Rattus norvegicus Abhd17a Alpha/beta hydrolase domain-containing protein 17A

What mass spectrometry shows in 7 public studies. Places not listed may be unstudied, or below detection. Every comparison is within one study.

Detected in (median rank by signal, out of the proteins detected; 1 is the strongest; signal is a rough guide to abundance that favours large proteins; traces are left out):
• glomerulus  rank 2500 of 6200 (1 study)
• kidney tubules  rank 2900 of 5900 (1 study)
• hippocampus  rank 3400 of 7300 (2 studies, 3100 to 3700)
• neurointermediate lobe of pituitary  rank 4100 of 7300 (2 studies, 3600 to 4600)
• spinal cord  rank 4700 of 7100 (1 study)

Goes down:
• membrane-enriched fraction of rat L6 myoblast cell line differentiated into myotubes | 7-day myotubes vs undifferentiated myoblasts | 1.7x (n=3)